## TPD52 – Uncharacterized protein, Gallus gallus [Q5ZHP4]

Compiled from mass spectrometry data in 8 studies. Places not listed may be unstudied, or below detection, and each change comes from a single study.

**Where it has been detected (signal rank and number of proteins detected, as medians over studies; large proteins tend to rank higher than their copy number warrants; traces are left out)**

• midbrain — rank 780 of 5800 (1 study)
• bursa of Fabricius (Gallus gallus with Reticuloendotheliosis virus) — rank 800 of 5600 (1 study)
• brain — rank 1200 of 6300 (1 study)
• embryonic fibroblasts — rank 790 of 2300 (1 study)
• DT40 cells — rank 1300 of 6100 (1 study)
• liver — rank 1600 of 5300 (1 study)
• chondrogenic micromass culture — rank 2400 of 5900 (1 study)

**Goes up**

• chondrogenic micromass cultures from chicken embryonic limb bud chondroprogenitor cells; day 15 vs day 1 of chondrogenic culture: 5.2-fold (n=3)
• chondrogenic micromass cultures from chicken embryonic limb bud chondroprogenitor cells; day 6 vs day 1 of chondrogenic culture: 1.8-fold (n=3)

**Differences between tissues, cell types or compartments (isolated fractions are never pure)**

• Gallus gallus embryo cells; migrasomes (collagen) vs cell body: 3.5-fold lower (n=3)
• Gallus gallus embryo cells; migrasomes (trypsin) vs cell body: 3.7-fold lower (n=2)